# PA14_45150 Putative transcriptional regulator in Pseudomonas aeruginosa [A0A0H2Z8X8]

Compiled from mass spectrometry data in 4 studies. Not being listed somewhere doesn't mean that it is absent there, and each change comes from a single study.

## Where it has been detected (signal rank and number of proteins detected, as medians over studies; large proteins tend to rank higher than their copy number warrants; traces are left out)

- pellicle biofilm — #860 of 1800 (1 study)
- cultured cells — #1500 of 3600 (2 studies, 1200 to 1800)

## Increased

- 6 h vs 1 h of growth, in Pseudomonas aeruginosa PA14 liquid cultures: 1.6x (n=4)

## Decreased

- nutrient-replete growth vs 48 h nitrogen starvation, in Pseudomonas aeruginosa UCBPP-PA14 cells in MOPS minimal medium: 1.6x (n=4)